## mrps-27 – Ig-like domain-containing protein, Caenorhabditis elegans

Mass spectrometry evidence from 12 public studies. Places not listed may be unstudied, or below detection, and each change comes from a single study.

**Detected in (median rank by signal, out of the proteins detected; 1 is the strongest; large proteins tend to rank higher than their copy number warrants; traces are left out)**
young adult | rank 950 of 4900 (1 study)
whole body | rank 1000 of 3500 (2 studies)
whole animal | rank 1200 of 5000 (3 studies, 1000 to 2000)
gonad | rank 930 of 2500 (1 study)
whole organism | rank 1700 of 5100 (3 studies, 1400 to 1700)
intestine | rank 1200 of 2100 (1 study)

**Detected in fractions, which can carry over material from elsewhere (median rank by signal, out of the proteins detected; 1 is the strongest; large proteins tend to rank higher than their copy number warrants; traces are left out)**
whole animal, insoluble fraction | rank 910 of 3900 (1 study)

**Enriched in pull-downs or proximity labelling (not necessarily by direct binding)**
antiserum co-immunoprecipitations from lysate of mixed-stage Caenorhabditis elegans worms | Hsp16.2 pull-down vs pre-immune serum control, at 20 °C | 2.5-fold (n=3)
antiserum co-immunoprecipitations from lysate of mixed-stage Caenorhabditis elegans worms | Sip1 pull-down vs pre-immune serum control, at 37 °C | 3.4-fold (n=3)
antiserum co-immunoprecipitations from lysate of mixed-stage Caenorhabditis elegans worms | Hsp16.2 pull-down vs pre-immune serum control, at 37 °C | 3.5-fold (n=3)

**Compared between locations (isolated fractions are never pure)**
Caenorhabditis elegans | gonad vs intestine | 2.2-fold higher (n=3)